**efp Elongation factor P, Cupriavidus necator**

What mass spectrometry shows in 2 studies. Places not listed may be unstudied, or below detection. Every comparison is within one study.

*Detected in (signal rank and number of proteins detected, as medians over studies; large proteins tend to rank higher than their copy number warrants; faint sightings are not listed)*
cultured cells; #210 of 3100 (2 studies, 180 to 240)

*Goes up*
dilution rate 0.25 per h vs 0.05 per h, both fructose-limited, in Cupriavidus necator H16 cells from substrate-limited chemostats: 1.7x (n=4)

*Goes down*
5% CO2 vs 0.05% CO2, in Cupriavidus necator H16 strain 2071 autotrophic cultures: 1.6x (n=3)